Putative surface protein (SAUSA300_0408) in Staphylococcus aureus

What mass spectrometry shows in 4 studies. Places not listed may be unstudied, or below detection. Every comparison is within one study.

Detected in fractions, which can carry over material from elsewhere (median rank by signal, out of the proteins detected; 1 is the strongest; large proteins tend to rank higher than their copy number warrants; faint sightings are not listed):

cultured cells, cell surface — #46 of 560 (1 study)
cultured cells, culture medium — #82 of 950 (2 studies, 80 to 83)

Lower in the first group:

xdrA mutant vs wild type, mid-exponential phase (5 h), in secreted proteins (TCA-precipitated culture supernatant) of Staphylococcus aureus USA300 LAC grown in TSB for 5 h: 2.7× (n=3)
xdrA mutant vs wild type, stationary phase (15 h), in secreted proteins (TCA-precipitated culture supernatant) of Staphylococcus aureus USA300 LAC grown in TSB for 15 h: 3.6× (n=3)
6 h vs 3 h of growth, in secreted proteins from Staphylococcus aureus USA300 LAC cultures grown in TSB: 1.5× (n=4)
16 h vs 3 h of growth, in secreted proteins from Staphylococcus aureus USA300 LAC cultures grown in TSB: 10× (n=4)
growth on bovine serum vs growth on BHI, in Staphylococcus aureus JE2 (MRSA) cultures grown on agar: quantified only in BHI (n=5)